MGAT5, Alpha-1,6-mannosyl-glycoprotein 6-beta-N-acetylglucosaminyltransferase in Canis lupus

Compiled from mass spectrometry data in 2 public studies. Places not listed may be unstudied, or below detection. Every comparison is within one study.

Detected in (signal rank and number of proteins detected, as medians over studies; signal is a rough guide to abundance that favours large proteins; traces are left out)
  cerebrospinal fluid [rank 640 of 1000 (1 study)]
  endothelial colony-forming cells [rank 4600 of 7200 (1 study)]

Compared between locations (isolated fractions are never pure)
  pooled cerebrospinal fluid from dogs; SEC fraction 3 vs SEC fraction 4: 3.5× lower (n=3)
  pooled cerebrospinal fluid from dogs; SEC fraction 3 vs SEC fraction 5: 7.3× lower (n=3)